== Homo sapiens Putative elongation factor 1-alpha-like 3 (EEF1A1P5) ==

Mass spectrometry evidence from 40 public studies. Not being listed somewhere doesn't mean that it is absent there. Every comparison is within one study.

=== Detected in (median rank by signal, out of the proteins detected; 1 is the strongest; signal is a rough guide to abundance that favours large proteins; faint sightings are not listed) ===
HFFF-TERT fibroblasts (Homo sapiens with human cytomegalovirus) — rank 7 of 5800 (1 study)
HFFF-TERT fibroblasts (Homo sapiens with Vaccinia virus) — rank 18 of 7200 (1 study)
C-33 A cells — rank 10 of 1400 (1 study)
HFFF-TERT fibroblasts — rank 27 of 7000 (1 study)
EGI-1 cells — rank 27 of 5800 (1 study)
prostate tumor xenograft — rank 14 of 1500 (1 study)
AMO-1 cells — rank 37 of 5300 (1 study)
aortic smooth muscle cells — rank 44 of 5300 (1 study)
SiHa cells — rank 27 of 1400 (1 study)
vertebra — rank 66 of 5700 (1 study)
pelvis bone marrow — rank 68 of 5500 (1 study)
MO3.13 cells — rank 36 of 1400 (2 studies, 3 to 69)
pelvis — rank 74 of 5400 (1 study)
skull — rank 81 of 5100 (1 study)
HaCaT cells (Homo sapiens with Human alphaherpesvirus 1) — rank 95 of 5800 (1 study)
fibroblasts (Homo sapiens with Human betaherpesvirus 5) — rank 140 of 6900 (1 study)
skull bone marrow — rank 130 of 4300 (1 study)
palmar fascia — rank 46 of 160 (1 study)
feces (microbial community with Homo sapiens) — rank 90 of 180 (1 study)
iPSC-derived neural stem cells — rank 310 of 1500 (1 study)
iPSC-derived neural stem cells (Homo sapiens with Dengue virus) — rank 320 of 1500 (1 study)
iPSC-derived neural stem cells (Homo sapiens with Zika virus) — rank 420 of 1500 (1 study)
lymph node — rank 1300 of 2000 (1 study)

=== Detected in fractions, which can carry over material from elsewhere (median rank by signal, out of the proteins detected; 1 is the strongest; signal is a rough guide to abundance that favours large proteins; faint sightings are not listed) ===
HEK293 cells, soluble fraction — rank 18 of 4300 (1 study)
HEK293T cells, microsomes — rank 35 of 6400 (1 study)
MM.1S cells, cell surface — rank 29 of 2900 (1 study)
CD4+ T cells, cell surface — rank 23 of 420 (1 study)
MRC-5 cells, membranes — rank 37 of 870 (1 study)
AMO-1 cells, cell surface — rank 110 of 3400 (1 study)
H69AR cells, membranes — rank 66 of 830 (1 study)
HEK293 cells, chromatin — rank 180 of 4500 (1 study)
K562 cells, lysosomes — rank 180 of 3700 (1 study)
HF-TERT fibroblasts, cell surface (Homo sapiens with human cytomegalovirus) — rank 130 of 1700 (1 study)
HaCaT cells, cell surface — rank 110 of 1100 (1 study)
monocytes, cell surface — rank 72 of 500 (1 study)
HFFF-TERT fibroblasts, cell surface — rank 140 of 1900 (2 studies, 90 to 200)
THP-1 cells, cell surface — rank 89 of 540 (1 study)
salivary pellicle, pellicle — rank 74 of 260 (1 study)
CD14+ monocytes, cell surface — rank 110 of 500 (1 study)
Jurkat cells, extracellular vesicles — rank 220 of 1600 (1 study)
HBEC34-KT cells, culture medium — rank 450 of 5000 (1 study)
lung, extracellular vesicles — rank 380 of 1800 (1 study)

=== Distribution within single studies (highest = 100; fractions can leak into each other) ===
fractions of HEK293T cells: whole 100, microsomes 90, REEP5-positive ER membrane vesicles 27
fractions of HEK293T cells: whole 100, microsomes 86, SEC61b-positive ER membrane vesicles 34

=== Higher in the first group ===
EBV infection (2 days) vs uninfected [primary B cells isolated from human peripheral blood and cultured]: 2.3-fold (n=3)
SARS-CoV-2 infection (24 h) vs mock [human Calu-3 cells]: 1.3-fold (n=3)
ATP6V1E1 knockdown vs non-targeting control [lysosomes isolated by Lyso-IP from human K562 CRISPRi cells (total lysosomal extract)]: 1.5-fold (n=3)

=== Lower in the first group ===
MG132 (from 2 h after infection) vs no MG132, in vaccinia virus infection at 12 h [human HFFF-TERT fibroblasts]: 1.4-fold (n=3)
10 mM FAC vs untreated [human Huh7 hepatoma cells]: 1.5-fold (n=4)
10 mM FAC with copper vs untreated [human Huh7 hepatoma cells]: 1.6-fold (n=4)
9 days of differentiation vs undifferentiated iPSCs [human iPSC-derived NGN2-induced glial-free excitatory neurons (igNeurons) differentiated from iPSCs]: 2.6-fold (n=3)
day 40 neurons vs undifferentiated iPSCs [human iPSC-derived NGN2-induced glial-free excitatory neurons (igNeurons) differentiated from iPSCs]: 4.9-fold (n=3)
LNCaP prostate cancer cells vs benign RWPE-1 cells, both in MEM [human LNCaP prostate cancer cells vs human RWPE-1 benign prostate epithelial cells]: 1.5-fold (n=3)
500 nM brequinar (24 h) vs DMSO [human PaTu-8988T pancreatic cancer cells]: 1.5-fold (n=3)
5 uM brequinar (24 h) vs DMSO [human PaTu-8988T pancreatic cancer cells]: 1.8-fold (n=3)

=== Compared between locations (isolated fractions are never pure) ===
islets vs exocrine tissue, non-pregnant [Homo sapiens]: 1.9-fold lower (n=6)

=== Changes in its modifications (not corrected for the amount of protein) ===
K392 acetylation (Q5VTE0): KANSL2 knockout vs wild type [human JJN3 multiple myeloma cells]: 1.3-fold lower (n=4)
Y141 phosphotyrosine (Q5VTE0): CRP-XL (10 µg/ml, 5 min) vs resting [washed blood platelets from healthy adult volunteers]: 1.9-fold lower (n=5)
Y177 phosphotyrosine (Q5VTE0): ETC-159 (56 h) vs vehicle [orthotopic xenograft tumours of human HPAF-II pancreatic cancer cells in NSG mice]: 1.9-fold lower (n=5)
Y29 phosphorylation (Q5VTE0): pancreatic tumor vs non-tumor tissue [human pancreatic tissue]: 2.2-fold lower (n=15)